SAOUHSC_01450 (Amino acid permease), Staphylococcus aureus [Q2FYJ4]

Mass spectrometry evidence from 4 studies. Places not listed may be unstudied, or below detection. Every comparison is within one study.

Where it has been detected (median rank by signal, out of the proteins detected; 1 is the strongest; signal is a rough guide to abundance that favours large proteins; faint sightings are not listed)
  cultured cells: #790 of 1500 (4 studies, 330 to 1000)

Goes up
  A549 cell infection environment vs TSB medium, in ciprofloxacin-sensitive Staphylococcus aureus (strain NCTC 8325 background): 4.2× (n=3)

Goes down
  sorafenib-resistant isolate (2nd) vs wild type, in Staphylococcus aureus NCTC 8325 cells grown in B medium: 7.5× (n=4)
  3.13 µM I16 vs DMSO, stationary phase, in Staphylococcus aureus NCTC 8325 cultures in stationary growth phase: 3.4× (n=3)